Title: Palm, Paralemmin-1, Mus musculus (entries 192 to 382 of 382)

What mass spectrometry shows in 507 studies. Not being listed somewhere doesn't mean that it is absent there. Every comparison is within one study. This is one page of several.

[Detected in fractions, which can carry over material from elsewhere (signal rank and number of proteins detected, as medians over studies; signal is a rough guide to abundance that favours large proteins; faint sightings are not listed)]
inferior colliculus, synaptosome-enriched P2 fraction  rank 240 of 4700 (1 study)
brain, synaptic vesicles  rank 200 of 3100 (1 study)
brain, synaptoneurosomes  rank 240 of 4300 (1 study)
striatum synaptosomes, synaptosomes  rank 190 of 2500 (1 study)
hippocampus, synaptosomes  rank 270 of 4800 (5 studies, 160 to 460)
hippocampus, autophagic vesicles  rank 200 of 1800 (1 study)
cerebral cortex, synaptosomes  rank 370 of 6400 (2 studies, 250 to 500)
striatum, synaptosomes  rank 310 of 4300 (2 studies, 38 to 580)
spinal cord, insoluble fraction  rank 310 of 3800 (1 study)
hippocampus, synaptic membranes  rank 280 of 2900 (1 study)
brain, membranes  rank 350 of 3900 (3 studies, 290 to 350)
cerebral cortex, synaptic membranes  rank 200 of 1100 (1 study)
C2C12 cells, nucleus  rank 460 of 5800 (1 study)
brain microvessels, microvascular fragments  rank 610 of 9100 (1 study)
prefrontal cortex, synaptic membranes  rank 350 of 3100 (1 study)
forebrain, integral membranes  rank 290 of 1900 (1 study)
brain, myelin  rank 210 of 1000 (1 study)
sciatic nerve, myelin  rank 220 of 1000 (1 study)
hippocampus, FACS-sorted mossy fiber synaptosomes  rank 360 of 2400 (1 study)
striatum, crude synaptosomes  rank 210 of 830 (1 study)
synaptosomes  rank 420 of 3000 (1 study)
cerebellum, synaptic membranes  rank 430 of 3000 (1 study)
splenic dendritic cells, plasma membrane  rank 290 of 1400 (1 study)
brain and spinal cord, myelin  rank 530 of 4400 (1 study)
brain, mitochondria  rank 420 of 2700 (2 studies, 320 to 510)
E0771 LM2 cells, plasma membrane  rank 460 of 3300 (1 study)
retina, membranes  rank 530 of 4200 (1 study)
cortical neuron neurites, neurites  rank 560 of 4500 (1 study)
brain, extracellular vesicles  rank 400 of 2100 (1 study)
GT1-7 cells, light organelle pellet  rank 540 of 3500 (1 study)
tail tendon, soluble fraction  rank 470 of 2600 (1 study)
frontal cortex, synaptosomes  rank 530 of 3000 (1 study)
striatum, synaptic membranes  rank 510 of 2700 (2 studies, 220 to 810)
TKE2 cells, extracellular vesicles  rank 340 of 1200 (1 study)
cerebral cortex, synaptic fraction  rank 420 of 1700 (1 study)
bone marrow, membranes  rank 960 of 8500 (1 study)
hepatic stellate cells, membranes  rank 660 of 3900 (1 study)
dental epithelium, nucleus  rank 510 of 2000 (1 study)
MC38 cells, culture medium  rank 520 of 1800 (1 study)
small intestinal epithelial cells, membranes  rank 1000 of 6400 (1 study)
GT1-7 cells, mitochondria  rank 750 of 3400 (1 study)
cortical neuron soma, soma  rank 1000 of 5800 (1 study)
cerebral cortex, cytosol  rank 1200 of 8200 (1 study)
hippocampus, cytosol  rank 1300 of 7800 (1 study)
bone marrow neutrophils, neutrophil extracellular traps  rank 1000 of 4600 (1 study)
heart, membranes  rank 1100 of 4900 (1 study)
mesothelial cells, membranes  rank 1500 of 6000 (1 study)
C2C12 cells, cytoplasm  rank 1800 of 6900 (1 study)
lung, nuclear extract  rank 2000 of 7400 (1 study)
kidney, nuclear extract  rank 2100 of 7200 (1 study)

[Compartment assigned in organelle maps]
plasma membrane  primary neurons, E14TG2a cells

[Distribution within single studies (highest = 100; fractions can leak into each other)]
right atrium 100, left atrium 88, left ventricle 33, right ventricle 33
glomerular endothelial cells 100, podocytes 26, mesangial cells 18
telencephalon 100, cerebellum 80, skeletal muscle 53, kidney 52, down to heart 25
brain 100, kidney 33, liver 14
tendon 100, muscle-tendon junction 38, skeletal muscle 18
brain 100, kidney 24, liver 12
brain 100, kidney 41, subcutaneous white adipose tissue 40, gonadal adipose tissue 36, down to bone marrow 7
dorsal spinal cord 100, sciatic nerve 100, dorsal root ganglion 36, paw skin 26
fractions of neural stem cells: nucleus 100, whole 71, cytosol 44
tectum 100, cerebellum 78, striatum 65, frontal cortex 64, down to olfactory bulb 36
fractions of 4T1 cells: small extracellular vesicles 100, motile vesicles 78, blebbisomes 31, large extracellular vesicles 12, down to 2800 g pellet 8

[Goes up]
splenic CD23+ B cells from mice, purified and stimulated in vitro | TLR9 ligand added vs none, in wild-type B cells stimulated with anti-IgM and anti-CD40 | 6.5× (n=4)
splenic CD23+ B cells from mice, purified and stimulated in vitro | TLR9 ligand added vs none, in Rock1 knockout B cells stimulated with anti-IgM and anti-CD40 | 5.2× (n=4)
mouse Ba/F3 cells expressing FLT3-ITD with the insertion in the juxtamembrane domain | quizartinib (24 h) vs untreated | 1.7× (n=4)
interscapular brown adipose tissue of mice | high-fat diet vs normal chow diet | 1.6× (n=4)
activated CD8+ T cells isolated from spleen and lymph nodes of mice | D-alpha-hydroxybutyrate vs control | 6.7× (n=3)
mouse EPP2 pancreatic cancer cells with doxycycline-induced Cas9 | 50 nM rapamycin (40 h) vs DMSO in Elp3 knockout cells | 1.6× (n=5)
neutrophils differentiated from mouse Hoxb8 cells for 4 days vs mouse Hoxb8 cell-derived progenitors, before differentiation | day 4 neutrophils vs day 0 progenitors, control cells | 2.3× (n=3)
livers of adult female mice after 24 h fasting | hepatocyte Tsc1 knockout with RagA GTP vs wild type | 1.3× (n=4)
liver of mice | advanced NASH (fibrotic) vs normal | 2.1× (n=8)
liver of adult male mice | fast food-mimicking diet vs low-fat diet, both at 22 °C for 24 weeks | 1.6× (n=6)
neocortex lysate of CD-1 mice | E15.5 vs E14 | 2× (n=3)
polysome fraction from neocortex of CD-1 mice | E17 vs E15.5 | 1.7× (n=3)
sciatic nerve of C57BL/6J mice | 14-week-old vs 4-week-old females | 1.5× (n=3)

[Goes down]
3T3-L1 adipocytes differentiated in culture | Lactobacillus reuteri lysate vs untreated, day 2 of differentiation | 1.6× (n=4)
FACS-sorted blood progenitor cells from mice | GATA-2 -77 enhancer mutant vs wild type | 2.1× (n=3)
membrane fraction of bone marrow cells from INR leukemic mice co-cultured with bone marrow endothelial cells | Compound 27 Elovl1 inhibitor (7 days) vs vehicle | 2.3× (n=3)
mouse embryonic stem cells (E14TG2a) differentiated towards epiblast-like cells | 48 h of epiblast-like cell induction vs untreated | 1.7× (n=4)
epididymal visceral white adipose tissue of mice | 8 weeks high-fat diet vs 8 weeks regular chow | 11× (n=5)
epididymal visceral white adipose tissue of mice | 4 weeks high-fat diet then 4 weeks chow vs 8 weeks regular chow | 5.8× (n=5)
cranial motor neurons induced from mouse embryonic stem cells | cyclopiazonic acid (36 h) vs untreated | 2.1× (n=2)
intestinal epithelial cells isolated from the colon of mice | wild-type Citrobacter rodentium infection vs uninfected | 1.5× (n=2)
liver of adult male CD2F1 mice | C26 tumour-bearing cachexia vs PBS control, both vehicle-treated | 1.8× (n=4)
cultured primary mouse mast cells | IL-4 and IL-33 vs untreated | 1.7× (n=4)
cultured primary mouse mast cells | IgE, IL-4 and IL-33 vs untreated | 1.9× (n=4)
primary hepatocytes isolated from liver of adult male C57BL/6NTac mice and 2D-cultured vs liver of adult male C57BL/6NTac mice | 24 h 2D culture of primary hepatocytes vs whole liver | quantified only in Liver (n=8)
YFP-high sorted Purkinje neurons of mice | Mfn2 knockout vs control, at 8 weeks | 1.6× (n=3)
subcutaneous white adipose tissue of male C57BL/6J mice | cold (5 °C) vs thermoneutral (30 °C), 3 weeks | 1.6× (n=5)
visceral white adipose tissue of adult male C57BL/6 mice | high-fat diet vs control diet | 2.3× (n=6)

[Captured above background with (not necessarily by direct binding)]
streptavidin pull-downs of V5-FZD4-BioID from mouse bEnd.3 brain endothelial cells vs streptavidin pull-downs of GFP-BioID from mouse bEnd.3 brain endothelial cells | FZD4-BioID pull-down vs GFP-BioID pull-down | 5.7× (n=2)
streptavidin pull-downs from brainstem of adult mice | TH-Cre;Rosa26-TurboID biotinylated-protein pull-down vs wild-type without TurboID | 2.9× (n=3)
streptavidin pull-downs from mouse cells expressing ectromelia virus C15 protein constructs | C15-TurboID proximity labeling vs 802-TurboID control | quantified only in Turbo-C15 (n=5)
primary hippocampal neurons from wild-type neonatal mice cultured to DIV12, biotinylated by antibody-guided proximity labeling | anti-IgLON5 antibody-induced IgLON5 cluster proximity labeling vs control IgG labeling | 6× (n=4)
streptavidin pull-downs from medial forebrain bundle of adult mice with APEX2 expressed in dopaminergic neurons | APEX2 labeling vs APEX2-negative control | 5.4× (n=4)
streptavidin pull-downs from plantar paw skin of adult mice fed biotin water | Advillin-Cre TurboID vs Cre-negative control, both given biotin water | 3.7× (n=9)
streptavidin pull-downs from striatum of adult mice with APEX2 expressed in dopaminergic neurons | APEX2 labeling vs APEX2-negative control | 11× (n=4)
streptavidin pull-downs from ventral midbrain of adult mice with APEX2 expressed in dopaminergic neurons | APEX2 labeling vs APEX2-negative control | 7.9× (n=4)

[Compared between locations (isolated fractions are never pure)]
extracellular vesicles from mouse 4T1 breast cancer cells | MoVes vs large EVs | 5.5× higher (n=3)
Mus musculus | brain capillary fraction vs whole brain lysate | 5.6× lower (n=4)
Mus musculus synaptic membranes | cerebellum vs hippocampus, males | 1.6× lower (n=4)
Mus musculus | dorsal spinal cord vs dorsal root ganglia | 2.8× higher (n=6)
Mus musculus | kidney vs brain | 3.1× lower (n=2)
Mus musculus | kidney vs brain | 4.2× lower (n=2)
Mus musculus nuclear extract | kidney vs liver, ZT10 | 6.6× higher (n=3)
heart tissue of mice | left atrium vs left ventricle | 2.5× higher (n=3)
Mus musculus | liver vs brain | 7.3× lower (n=2)
Mus musculus | liver vs brain | 8.2× lower (n=2)
Mus musculus nuclear extract | lung vs liver, ZT10 | 20× higher (n=3)
Mus musculus | mesangial cells vs endothelial cells | 5.5× lower (n=5)
mouse neural stem cells | nucleus vs cytosol | 2.2× higher (n=4)
Mus musculus | sorted mast cells vs total peritoneal exudate cells | 2× lower (n=6)
Mus musculus | podocytes vs endothelial cells | 3.1× lower (n=5)
heart tissue of mice | right atrium vs right ventricle | 3× higher (n=3)
soleus muscle of mice, dissected into parts | tendon vs central muscle | 5.3× higher (n=4)
soleus muscle of mice, dissected into parts | tendon vs muscle-tendon junction | 2.7× higher (n=4)

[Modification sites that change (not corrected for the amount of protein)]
S103 phosphorylation (Q9Z0P4): hippocampus of adult male C57BL/6N mice | pilocarpine-induced status epilepticus vs mock treatment, both 4 h after, diazepam given to both | 2.5× lower (n=4)
S103 phosphorylation (Q9Z0P4): hippocampus of adult male C57BL/6N mice | pilocarpine-induced status epilepticus vs mock treatment, both 24 h after, diazepam given to both | 1.5× lower (n=4)
S108 phosphorylation (Q9Z0P4): mouse 3T3-L1 adipocytes differentiated in culture | chronic insulin vs untreated, both insulin-stimulated | 2.4× higher (n=4)
S108 phosphorylation (Q9Z0P4): mouse 3T3-L1 adipocytes differentiated in culture | dexamethasone vs untreated, both unstimulated | 2.1× lower (n=4)
S108 phosphorylation (Q9Z0P4): ULK1/ULK2 double knockout mouse embryonic fibroblasts | HBSS starvation (1 h) vs fed DMEM, in ULK1-re-expressing cells | 2.2× higher (n=5)
S108 phosphorylation (Q9Z0P4): cultured hippocampal neurons from mouse embryos (DIV21) | high KCl (56 mM, 5 min) vs low KCl (5.6 mM, 5 min) | 1.9× lower (n=4)
S108 phosphorylation (Q9Z0P4): hippocampus of adult male C57BL/6N mice | pilocarpine-induced status epilepticus vs mock treatment, both 4 h after, diazepam given to both | 1.9× lower (n=4)
S108 phosphorylation (Q9Z0P4): hippocampus of adult male C57BL/6N mice | pilocarpine-induced status epilepticus vs mock treatment, 4 h, both given diazepam | 5.7× lower (n=4)
S112 phosphorylation (Q9Z0P4): mouse 3T3-L1 adipocytes differentiated in culture | insulin (100 nM, 10 min) vs no insulin, in control cells | 2.9× lower (n=6)
S112 phosphorylation (Q9Z0P4): mouse 3T3-L1 adipocytes differentiated in culture | insulin (100 nM, 10 min) vs no insulin, in MPQ-treated cells | 4× lower (n=4)
S112 phosphorylation (Q9Z0P4): mouse 3T3-L1 adipocytes differentiated in culture | insulin (100 nM, 10 min) vs no insulin, in antimycin A-treated cells | 2.5× lower (n=4)
S112 phosphorylation (Q9Z0P4): mouse 3T3-L1 adipocytes differentiated in culture | chronic insulin vs untreated, both insulin-stimulated | 2.1× higher (n=4)
S112 phosphorylation (Q9Z0P4): quiescent primary lung fibroblasts from mice, grown to confluence in culture | 32 °C vs 37 °C, both in 350 mOsm/l medium | 1.9× higher (n=2)
S116 phosphorylation (Q9Z0P4): mouse 3T3-L1 adipocytes differentiated in culture | dexamethasone vs untreated, both insulin-stimulated | 1.9× lower (n=4)
S116 phosphorylation (Q9Z0P4): mouse 3T3-L1 adipocytes differentiated in culture | dexamethasone vs untreated, both unstimulated | 2.2× lower (n=4)
S116 phosphorylation (Q9Z0P4): mouse Ba/F3 pro-B cells expressing JAK2 | JAK2 V617F vs wild-type JAK2, both untreated | 2.1× lower (n=4)
S116 phosphorylation (Q9Z0P4): hippocampus of adult male C57BL/6N mice | pilocarpine-induced status epilepticus vs mock treatment, both 4 h after, diazepam given to both | 1.3× lower (n=4)
S116 phosphorylation (Q9Z0P4): mouse NIH3T3 cell clones stably expressing human Erk1 | day 3 vs day 1 after plating, wild-type Erk1 | 4.1× lower (n=3)
S122 phosphorylation (Q9Z0P4): mouse 3T3-L1 adipocytes differentiated in culture | dexamethasone vs untreated, both insulin-stimulated | 2.7× lower (n=4)
S122 phosphorylation (Q9Z0P4): mouse 3T3-L1 adipocytes differentiated in culture | TNF vs untreated, both insulin-stimulated | 2.4× higher (n=4)
S122 phosphorylation (Q9Z0P4): mouse Ba/F3 cells expressing FLT3-ITD with the insertion in the juxtamembrane domain | quizartinib (24 h) vs untreated | 1.9× lower (n=4)
S122 phosphorylation (Q9Z0P4): hippocampus of adult male C57BL/6N mice | pilocarpine-induced status epilepticus vs mock treatment, both 4 h after, diazepam given to both | 1.4× lower (n=4)
S122 phosphorylation (Q9Z0P4): muscle bundles of mice | compound 258 (30 min) vs vehicle (30 min) | 8.6× lower (n=5)
S122 phosphorylation (Q9Z0P4): mouse NIH3T3 cell clones stably expressing human Erk1 | day 3 vs day 1 after plating, wild-type Erk1 | 4.3× lower (n=3)
S124 phosphorylation (Q9Z0P4): mouse 3T3-L1 adipocytes differentiated in culture | dexamethasone vs untreated, both insulin-stimulated | 2.6× lower (n=4)
S124 phosphorylation (Q9Z0P4): mouse 3T3-L1 adipocytes differentiated in culture | TNF vs untreated, both insulin-stimulated | 2.5× higher (n=4)
S124 phosphorylation (Q9Z0P4): quiescent primary lung fibroblasts from mice, grown to confluence in culture | 32 °C vs 37 °C, both in 350 mOsm/l medium | 1.7× higher (n=2)
S152 phosphorylation (Q9Z0P4): cultured hippocampal neurons from mouse embryos (DIV21) | high KCl (56 mM, 5 min) vs low KCl (5.6 mM, 5 min) | 1.4× higher (n=4)
S157 phosphorylation (Q9Z0P4): cultured hippocampal neurons from mouse embryos (DIV21) | high KCl (56 mM, 5 min) vs low KCl (5.6 mM, 5 min) | 1.8× lower (n=4)
S157 phosphorylation (Q9Z0P4): quiescent primary lung fibroblasts from mice, grown to confluence in culture | 32 °C vs 37 °C, both in 350 mOsm/l medium | 1.3× lower (n=2)
S161 phosphorylation (Q9Z0P4): mouse NIH3T3 cell clones stably expressing human Erk1 | day 3 vs day 1 after plating, Erk1 R84H | 4× lower (n=3)
S200 phosphorylation (UID114709): mouse IB10 embryonic stem cells | 0.1 Gy X-rays vs unirradiated, 0.5 h after irradiation | 1.7× higher (n=6)
S204 phosphorylation (UID114710): mouse IB10 embryonic stem cells | 0.1 Gy X-rays vs unirradiated, 0.5 h after irradiation | 1.7× higher (n=6)
S229 phosphorylation (Q9Z0P4): ULK1/ULK2 double knockout mouse embryonic fibroblasts | human ULK1 re-expression vs vector control, both starved in HBSS | 10× higher (n=5)
S244 phosphorylation (Q9Z0P4): mouse 3T3-L1 adipocytes differentiated in culture | chronic insulin vs untreated, both insulin-stimulated | 3.5× higher (n=4)
S248 phosphorylation (Q9Z0P4): mouse 3T3-L1 adipocytes differentiated in culture | chronic insulin vs untreated, both insulin-stimulated | 2.5× higher (n=4)
S268 phosphorylation (Q9Z0P4): hippocampus of adult male C57BL/6N mice | pilocarpine-induced status epilepticus vs mock treatment, both 4 h after, diazepam given to both | 1.8× lower (n=4)
S345 phosphorylation (Q9Z0P4): mouse 3T3-L1 adipocytes differentiated in culture | antimycin A vs untreated, both insulin-stimulated | 1.5× higher (n=4)
S345 phosphorylation (Q9Z0P4): mouse 3T3-L1 adipocytes differentiated in culture | dexamethasone vs untreated, both unstimulated | 1.6× lower (n=4)
S345 phosphorylation (Q9Z0P4): mouse Ba/F3 pro-B cells expressing JAK2 | ruxolitinib and EPO vs EPO alone, wild-type JAK2 | 3.1× higher (n=4)
S345 phosphorylation (Q9Z0P4): quiescent primary lung fibroblasts from mice, grown to confluence in culture | 450 mOsm/l medium vs 350 mOsm/l control, both at 37 °C | 1.3× higher (n=2)
S365 phosphorylation (Q9Z0P4): mouse 3T3-L1 adipocytes differentiated in culture | chronic insulin vs untreated, both insulin-stimulated | 1.9× higher (n=4)
S365 phosphorylation (Q9Z0P4): mouse Ba/F3 pro-B cells expressing JAK2 | JAK2 V617F vs wild-type JAK2, both untreated | quantified only in WT untreated (n=4)
S365 phosphorylation (Q9Z0P4): striatum of mice | low dose SKF vs vehicle | 4.6× lower (n=4)
S87 phosphorylation (Q9Z0P4): ULK1/ULK2 double knockout mouse embryonic fibroblasts | HBSS starvation (1 h) vs fed DMEM, in ULK1-re-expressing cells | 1.5× higher (n=5)
S87 phosphorylation (Q9Z0P4): ULK1/ULK2 double knockout mouse embryonic fibroblasts | human ULK1 re-expression vs vector control, both starved in HBSS | 13× higher (n=5)
T141 phosphorylation (Q9Z0P4): 3T3-L1 adipocytes differentiated in culture from fibroblasts | insulin stimulation vs no insulin, both untreated | 2.3× lower (n=4)
T141 phosphorylation (Q9Z0P4): mouse Ba/F3 pro-B cells expressing JAK2 | JAK2 V617F vs wild-type JAK2, both untreated | 2.9× lower (n=4)
T141 phosphorylation (Q9Z0P4): mouse Ba/F3 pro-B cells expressing JAK2 | EPO vs untreated, wild-type JAK2 | 5.2× lower (n=4)
T141 phosphorylation (Q9Z0P4): mouse Ba/F3 pro-B cells expressing JAK2 | ruxolitinib and EPO vs EPO alone, wild-type JAK2 | 5.1× higher (n=4)
T141 phosphorylation (Q9Z0P4): mouse Ba/F3 pro-B cells expressing JAK2 V617F | Ybx1 shRNA knockdown vs non-targeting shRNA | quantified only in Ybx1 knockdown (n=4)
T141 phosphorylation (Q9Z0P4): Erk1-knockout, Erk2-null mouse embryonic stem cells expressing analogue-sensitive Erk2 Q103A and inducible cRAF-ErT2 | 4OHT induction of cRAF-ErT2 (2 h) vs non-induced, both with DMSO | 1.7× lower (n=3)
T141 phosphorylation (Q9Z0P4): Erk1-knockout, Erk2-null mouse embryonic stem cells expressing analogue-sensitive Erk2 Q103A and inducible cRAF-ErT2 | 1-NM-PP1 vs DMSO pretreatment, both with 4OHT induction | 1.8× higher (n=3)
T141 phosphorylation (Q9Z0P4): quiescent primary lung fibroblasts from mice, grown to confluence in culture | 32 °C vs 37 °C, both in 350 mOsm/l medium | 1.4× higher (n=2)
T141 phosphorylation (Q9Z0P4): mouse NIH3T3 cell clones stably expressing human Erk1 | day 3 vs day 1 after plating, wild-type Erk1 | 1.7× lower (n=3)
T141 and/or T145 phosphorylation (Q9Z0P4): mouse 3T3-L1 adipocytes differentiated in culture | insulin (100 nM, 10 min) vs no insulin, in control cells | 4× lower (n=6)
T141 and/or T145 phosphorylation (Q9Z0P4): mouse 3T3-L1 adipocytes differentiated in culture | insulin (100 nM, 10 min) vs no insulin, in dexamethasone-treated cells | 2.1× lower (n=4)
T141 and/or T145 phosphorylation (Q9Z0P4): mouse 3T3-L1 adipocytes differentiated in culture | insulin (100 nM, 10 min) vs no insulin, in TNF-treated cells | 3.4× lower (n=4)
T141 and/or T145 phosphorylation (Q9Z0P4): mouse 3T3-L1 adipocytes differentiated in culture | insulin (100 nM, 10 min) vs no insulin, in MPQ-treated cells | 3.2× lower (n=4); this study has 3 more such comparisons
T141 and/or T145 phosphorylation (Q9Z0P4): liver of adult male fasted mice with inducible hepatocyte-specific Lkb1 deletion or Cre-negative Lkb1 flox littermate controls | hepatocyte Lkb1 knockout vs wild type, fasted | 2.1× higher (n=4)
T145 phosphorylation (Q9Z0P4): 3T3-L1 adipocytes differentiated in culture from fibroblasts | BCNU and auranofin (2 h) vs untreated, both stimulated with insulin | 3.8× lower (n=4)
T145 phosphorylation (Q9Z0P4): 3T3-L1 adipocytes differentiated in culture from fibroblasts | insulin stimulation vs no insulin, both untreated | 2.5× lower (n=4)
T145 phosphorylation (Q9Z0P4): mouse 3T3-L1 adipocytes differentiated in culture | LY2090314 (100 nM, 20 min) vs DMSO | 2.6× lower (n=4)
T145 phosphorylation (Q9Z0P4): mouse Ba/F3 pro-B cells expressing JAK2 | JAK2 V617F vs wild-type JAK2, both untreated | 2.9× lower (n=4)
T145 phosphorylation (Q9Z0P4): mouse Ba/F3 pro-B cells expressing JAK2 | EPO vs untreated, wild-type JAK2 | 4.5× lower (n=4)
T145 phosphorylation (Q9Z0P4): mouse Ba/F3 pro-B cells expressing JAK2 | ruxolitinib and EPO vs EPO alone, wild-type JAK2 | 4.2× higher (n=4)
T145 phosphorylation (Q9Z0P4): mouse Ba/F3 pro-B cells expressing JAK2 V617F | Ybx1 shRNA knockdown vs non-targeting shRNA | 2.4× higher (n=4)
T145 phosphorylation (Q9Z0P4): quiescent primary lung fibroblasts from mice, grown to confluence in culture | 32 °C vs 37 °C, both in 350 mOsm/l medium | 1.3× higher (n=2)
T151 phosphorylation (Q9Z0P4): cultured hippocampal neurons from mouse embryos (DIV21) | high KCl (56 mM, 5 min) vs low KCl (5.6 mM, 5 min) | 2.1× lower (n=4)
T151 phosphorylation (Q9Z0P4): hippocampus of adult male C57BL/6N mice | pilocarpine-induced status epilepticus vs mock treatment, both 4 h after, diazepam given to both | 1.3× lower (n=4)
T153 phosphorylation (Q9Z0P4): hippocampus of adult male C57BL/6N mice | pilocarpine-induced status epilepticus vs mock treatment, both 4 h after, diazepam given to both | 1.4× lower (n=4)
T249 phosphorylation (Q9Z0P4): mouse 3T3-L1 adipocytes differentiated in culture | chronic insulin vs untreated, both insulin-stimulated | 2.2× higher (n=4)
T322 phosphorylation (Q9Z0P4): hippocampus of 4-week-old mice | TrkC D240A;D242A knock-in vs wild type | 1.5× higher (n=4)
T335 phosphorylation (Q9Z0P4): cultured hippocampal neurons from mouse embryos (DIV21) | high KCl (56 mM, 5 min) vs low KCl (5.6 mM, 5 min) | 2× lower (n=4)
Y205 phosphotyrosine (Q9Z0P4): mouse NMuMG mammary epithelial cells stably expressing the indicated construct | Fgfr2 lacking exon 18 vs full-length Fgfr2 | 5.7× higher (n=3)